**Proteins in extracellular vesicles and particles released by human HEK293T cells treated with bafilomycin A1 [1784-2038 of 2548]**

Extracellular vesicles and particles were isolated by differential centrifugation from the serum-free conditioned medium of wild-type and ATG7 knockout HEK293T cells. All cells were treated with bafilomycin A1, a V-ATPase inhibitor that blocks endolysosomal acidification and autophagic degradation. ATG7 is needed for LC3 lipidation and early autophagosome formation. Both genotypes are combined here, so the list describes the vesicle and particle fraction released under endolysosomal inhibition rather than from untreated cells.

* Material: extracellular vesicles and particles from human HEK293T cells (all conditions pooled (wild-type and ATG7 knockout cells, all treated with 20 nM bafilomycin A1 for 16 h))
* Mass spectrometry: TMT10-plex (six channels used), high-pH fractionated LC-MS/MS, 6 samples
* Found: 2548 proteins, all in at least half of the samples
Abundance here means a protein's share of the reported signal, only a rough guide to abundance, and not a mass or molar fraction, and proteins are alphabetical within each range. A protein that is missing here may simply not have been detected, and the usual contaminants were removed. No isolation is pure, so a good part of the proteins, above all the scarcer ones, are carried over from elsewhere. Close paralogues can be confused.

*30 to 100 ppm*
Angio-associated migratory cell protein (AAMP); Alpha/beta hydrolase domain-containing protein 17C (ABHD17C); Disintegrin and metalloproteinase domain-containing protein 22 (ADAM22); Disintegrin and metalloproteinase domain-containing protein 23 (ADAM23); Adipose-secreted signaling protein (ADISSP); Pro-adrenomedullin (ADM); Proteasomal ubiquitin receptor ADRM1 (ADRM1); Aminoacyl tRNA synthase complex-interacting multifunctional protein 1 (AIMP1); Aminoacyl tRNA synthase complex-interacting multifunctional protein 2 (AIMP2); Aldehyde dehydrogenase family 16 member A1 (ALDH16A1); 4-trimethylaminobutyraldehyde dehydrogenase (ALDH9A1); Mineralization regulator ANKH (ANKH); Anosmin-1 (ANOS1); AP-1 complex subunit gamma-1 (AP1G1); Amyloid beta precursor protein binding family B member 1 (APBB1); Acylamino-acid-releasing enzyme (APEH); Apoptosis inhibitor 5 (API5); Brefeldin A-inhibited guanine nucleotide-exchange protein 2 (ARFGEF2); ADP-ribosylation factor-like protein 1 (ARL1); ADP-ribosylation factor-like protein 13B (ARL13B); Beta-arrestin-2 (ARRB2); Acid ceramidase (ASAH1); Beta-1,4 N-acetylgalactosaminyltransferase 1 (B4GALNT1); Beta-1,4-galactosyltransferase 2 (B4GALT2); Bromodomain adjacent to zinc finger domain protein 1A (BAZ1A); BolA-like protein 2 (BOLA2); Butyrophilin subfamily 1 member A1 (BTN1A1/TRIM11/TRIM68/…); UPF0488 protein C8orf33 (C8orf33); Coiled-coil domain-containing protein 124 (CCDC124); Coiled-coil domain-containing protein 86 (CCDC86).
Vacuolar fusion protein CCZ1 homolog (CCZ1/CCZ1B); CD70 antigen (CD70); CDC42 small effector protein 1 (CDC42SE1); Parafibromin (CDC73); Cadherin-11 (CDH11); Cyclin-dependent kinase inhibitor 2A (CDKN2A); Rab proteins geranylgeranyltransferase component A 2 (CHML); Charged multivesicular body protein 3 (CHMP3); Charged multivesicular body protein 4a (CHMP4A); Carbohydrate sulfotransferase 10 (CHST10); Carbohydrate sulfotransferase 6 (CHST6/CHST5); Cyclin-dependent kinases regulatory subunit 1 (CKS1B); Bis(monoacylglycero)phosphate synthase CLN5 (CLN5); Collagen alpha-1(I) chain (COL1A1); COP9 signalosome complex subunit 2 (COPS2); Cysteine-rich secretory protein LCCL domain-containing 2 (CRISPLD2); Protein CASP (CUX1); Cytochrome b5 (CYB5A); Dynactin subunit 1 (DCTN1); ATP-dependent RNA helicase DDX24 (DDX24); Spliceosome RNA helicase DDX39B (DDX39B); DENN domain-containing protein 11 (DENND11); Scavenger receptor cysteine-rich domain-containing protein DMBT1 (DMBT1); Dynein axonemal heavy chain 5 (DNAH5); DnaJ homolog subfamily B member 2 (DNAJB2); DNA (cytosine-5)-methyltransferase 1 (DNMT1); Probable rRNA-processing protein EBP2 (EBNA1BP2); Proteasome adapter and scaffold protein ECM29 (ECPAS); Eukaryotic translation initiation factor 1 (EIF1/EIF1B); Eukaryotic translation initiation factor 2 subunit 1 (EIF2S1).
Eukaryotic translation initiation factor 3 subunit J (EIF3J); Embigin (EMB); Ectonucleoside triphosphate diphosphohydrolase 7 (ENTPD7); Protein 4.1 (EPB41); Receptor tyrosine-protein kinase erbB-2 (ERBB2); Endoplasmic reticulum resident protein 44 (ERP44); Extended synaptotagmin-1 (ESYT1); Extended synaptotagmin-2 (ESYT2); Protein FAM219B (FAM219B); Protein FAM98A (FAM98A); FERM, ARHGEF and pleckstrin domain-containing protein 2 (FARP2); Protocadherin Fat 4 (FAT4); Fibrillin-2 (FBN2); F-box/WD repeat-containing protein 11 (FBXW11); Fermitin family homolog 2 (FERMT2); Fibroblast growth factor receptor 4 (FGFR4); FUN14 domain-containing protein 1 (FUNDC1); Galactokinase (GALK1); GTPase-activating protein and VPS9 domain-containing protein 1 (GAPVD1); Glutathione hydrolase 7 (GGT7); Glycerol kinase 5 (GK5); Beta-galactosidase (GLB1); Glycosyltransferase 8 domain-containing protein 2 (GLT8D2); Nucleolar GTP-binding protein 2 (GNL2); Integral membrane protein GPR180 (GPR180); Glutathione reductase, mitochondrial (GSR); Histone H2A type 2-B (H2AC21); HBS1-like protein (HBS1L); Host cell factor 1 (HCFC1); Helicase-like transcription factor (HLTF).
Heme oxygenase 2 (HMOX2); Heterogeneous nuclear ribonucleoprotein C-like 4 (HNRNPCL4/HNRNPCL1/HNRNPCL3/…); GTPase HRas (HRAS); Peroxisomal multifunctional enzyme type 2 (HSD17B4); Heat shock 70 kDa protein 13 (HSPA13); Stress-70 protein, mitochondrial (HSPA9); Huntingtin-interacting protein K (HYPK); Insulin-like growth factor 2 mRNA-binding protein 3 (IGF2BP3); Integrin alpha-IIb (ITGA2B); Integrin alpha-8 (ITGA8); Integrin beta-5 (ITGB5); Junction-mediating and -regulatory protein (JMY); Kinesin-like protein KIF7 (KIF7); Kinesin light chain 2 (KLC2); Kelch-like protein 9 (KLHL9/KLHL13); Importin subunit alpha-4 (KPNA3); Kremen protein 1 (KREMEN1); Ribosomal biogenesis protein LAS1L (LAS1L); Delta(14)-sterol reductase LBR (LBR); Leptin receptor (LEPR); Leucine-rich repeat-containing G-protein coupled receptor 5 (LGR5); Leucine-rich repeats and immunoglobulin-like domains protein 2 (LRIG2); Low-density lipoprotein receptor-related protein 3 (LRP3); Leucine-rich repeat-containing protein 59 (LRRC59); Protein LSM12 (LSM12); Luc7-like protein 3 (LUC7L3); Melanoma-associated antigen D2 (MAGED2); Mannosyl-oligosaccharide 1,2-alpha-mannosidase IB (MAN1A2); Dual specificity mitogen-activated protein kinase kinase 2 (MAP2K2); Microtubule-associated protein 4 (MAP4).
Mitogen-activated protein kinase 1 (MAPK1); E3 ubiquitin-protein ligase MARCHF5 (MARCHF5); E3 ubiquitin-protein ligase MARCHF7 (MARCHF7); E3 ubiquitin-protein ligase MARCHF8 (MARCHF8); Muscleblind-like protein 3 (MBNL3/MBNL1); DNA replication licensing factor MCM2 (MCM2); DNA replication licensing factor MCM3 (MCM3); Malate dehydrogenase, mitochondrial (MDH2); MTOR-associated protein MEAK7 (MEAK7); Multiple epidermal growth factor-like domains protein 8 (MEGF8); LRP chaperone MESD (MESD); Mitofusin-2 (MFN2); Sodium-dependent glucose transporter 1 (MFSD4B); Major facilitator superfamily domain-containing protein 8 (MFSD8); Alpha-1,3-mannosyl-glycoprotein 4-beta-N-acetylglucosaminyltransferase B (MGAT4B); E3 ubiquitin-protein ligase Midline-1 (MID1); Myeloid leukemia factor 1 (MLF1); Methylthioribose-1-phosphate isomerase (MRI1); Myelin regulatory factor (MYRF); N-alpha-acetyltransferase 50 (NAA50); NAD(P)H-hydrate epimerase (NAXE); Condensin complex subunit 1 (NCAPD2); C-type natriuretic peptide (NPPC); Nuclear receptor-binding factor 2 (NRBF2); Neurexin-3 (NRXN3); NSFL1 cofactor p47 (NSFL1C); Nucleobindin-2 (NUCB2); Nuclear ubiquitous casein and cyclin-dependent kinase substrate 1 (NUCKS1); Nuclear pore complex protein Nup155 (NUP155); Inositol polyphosphate 5-phosphatase OCRL (OCRL).
Centriole and centriolar satellite protein OFD1 (OFD1); Prolyl 4-hydroxylase subunit alpha-2 (P4HA2); Polyadenylate-binding protein 4 (PABPC4); Proton-activated chloride channel (PACC1); Protocadherin-1 (PCDH1); Phosphoribosylformylglycinamidine synthase (PFAS); Prefoldin subunit 2 (PFDN2); Profilin-2 (PFN2); Prohibitin-2 (PHB2); Peptidyl-prolyl cis-trans isomerase NIMA-interacting 1 (PIN1/PIN1P1); E3 ubiquitin-protein ligase Praja-2 (PJA2); Plakophilin-2 (PKP2); Phospholipid scramblase 1 (PLSCR1); Plexin-A3 (PLXNA3); Periostin (POSTN); Peptidyl-prolyl cis-trans isomerase D (PPID); cAMP-dependent protein kinase catalytic subunit beta (PRKACB); Protein arginine N-methyltransferase 5 (PRMT5); Proline-rich transmembrane protein 3 (PRRT3); Protogenin (PRTG); Presenilin-1 (PSEN1); PC4 and SFRS1-interacting protein (PSIP1); 26S proteasome non-ATPase regulatory subunit 12 (PSMD12); 26S proteasome non-ATPase regulatory subunit 14 (PSMD14); Protein tyrosine phosphatase type IVA 2 (PTP4A2); Ras-related protein Rab-3A (RAB3A/RAB3D); Rab GTPase-binding effector protein 1 (RABEP1); Rab5 GDP/GTP exchange factor (RABGEF1); RNA-binding protein Raly (RALY); Ras-related protein Rap-2c (RAP2C).
RNA-binding protein 26 (RBM26); Retinol dehydrogenase 11 (RDH11); Reticulophagy regulator 3 (RETREG3); Ribonuclease H2 subunit A (RNASEH2A); RING finger protein 11 (RNF11); RING finger protein 150 (RNF150); E3 ubiquitin-protein ligase RNF19A (RNF19A); Aminopeptidase B (RNPEP); Large ribosomal subunit protein uL29 (RPL35); Dolichyl-diphosphooligosaccharide--protein glycosyltransferase subunit 2 (RPN2); Ribosomal protein S6 kinase alpha-3 (RPS6KA3); Protein S100-A13 (S100A13); Protein strawberry notch homolog 1 (SBNO1); Sterol regulatory element-binding protein cleavage-activating protein (SCAP); N-terminal kinase-like protein (SCYL1); Protein sidekick-1 (SDK1); Septin-2 (SEPTIN2); Histone-lysine N-methyltransferase SETD2 (SETD2); Protein shisa-2 homolog (SHISA2); MFS-type transporter SLC18B1 (SLC18B1); Thiamine transporter 1 (SLC19A2); Organic cation/carnitine transporter 2 (SLC22A5); Mitochondrial outer membrane protein SLC25A46 (SLC25A46); ADP/ATP translocase 3 (SLC25A6); Solute carrier family 26 member 6 (SLC26A6); Sodium-coupled neutral amino acid transporter 3 (SLC38A3); Metal cation symporter ZIP8 (SLC39A8); Solute carrier family 49 member 4 (SLC49A4); SLIT and NTRK-like protein 3 (SLITRK3); Structural maintenance of chromosomes protein 3 (SMC3).
Protein smoothened (SMO); Synaptosomal-associated protein 47 (SNAP47); U5 small nuclear ribonucleoprotein 40 kDa protein (SNRNP40); SNW domain-containing protein 1 (SNW1); Spermatogenesis-associated protein 2 (SPATA2); Cytospin-B (SPECC1); Protein spinster homolog 1 (SPNS1); Spermidine synthase (SRM); Signal recognition particle receptor subunit beta (SRPRB); Serrate RNA effector molecule homolog (SRRT); Lupus La protein (SSB); Translocon-associated protein subunit alpha (SSR1); Afadin- and alpha-actinin-binding protein (SSX2IP); Alpha-N-acetyl-neuraminyl-2,3-beta-galactosyl-1,3-N-acetyl-galactosaminide alpha-2,6-sialyltransferase (ST6GALNAC4); Stanniocalcin-1 (STC1); Stomatin-like protein 2, mitochondrial (STOML2); Dolichyl-diphosphooligosaccharide--protein glycosyltransferase subunit STT3A (STT3A); Small ubiquitin-related modifier 1 (SUMO1); TBC1 domain family member 10A (TBC1D10A); TBC1 domain family member 10B (TBC1D10B); TBC1 domain family member 17 (TBC1D17); Testin (TES); THO complex subunit 2 (THOC2); Transmembrane emp24 domain-containing protein 5 (TMED5); Transmembrane protein 127 (TMEM127); Transmembrane protein 185B (TMEM185B); Transmembrane protein 74B (TMEM74B); Transmembrane protein 87B (TMEM87B); Protein disulfide-isomerase TMX3 (TMX3); Mitochondrial import receptor subunit TOM34 (TOMM34).
Tropomyosin alpha-4 chain (TPM4/TPM2); Transient receptor potential cation channel subfamily M member 7 (TRPM7); Tetraspanin-18 (TSPAN18); (E3-independent) E2 ubiquitin-conjugating enzyme (UBE2O); UBX domain-containing protein 1 (UBXN1); Regulator of nonsense transcripts 1 (UPF1); Vasorin (VASN); Non-selective voltage-gated ion channel VDAC3 (VDAC3); V-set and transmembrane domain-containing protein 4 (VSTM4); von Willebrand factor A domain-containing protein 1 (VWA1); WASH complex subunit 2C (WASHC2C/WASHC2A); Xaa-Pro aminopeptidase 1 (XPNPEP1); Zinc finger CCCH domain-containing protein 15 (ZC3H15); Palmitoyltransferase ZDHHC14 (ZDHHC14); Palmitoyltransferase ZDHHC3 (ZDHHC3).